**Drosophila melanogaster Pex16 – Peroxisomal membrane protein PEX16**

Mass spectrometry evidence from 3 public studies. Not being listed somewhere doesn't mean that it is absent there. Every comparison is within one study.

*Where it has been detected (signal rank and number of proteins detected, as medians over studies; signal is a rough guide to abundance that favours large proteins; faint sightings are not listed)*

• larva	no. 2600 of 5000 (1 study)
• prepupa	no. 3400 of 6900 (1 study)

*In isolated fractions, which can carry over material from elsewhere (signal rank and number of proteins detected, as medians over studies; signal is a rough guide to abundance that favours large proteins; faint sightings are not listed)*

• Kc167 cells, nucleus	no. 960 of 3600 (1 study)

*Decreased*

• P. entomophila infection (16 h) vs uninfected [dissected guts of adult male Drosophila melanogaster]: 1.6x (n=5)
• P. entomophila infection (16 h) vs uninfected [dissected guts of adult female Drosophila melanogaster]: 1.8x (n=5)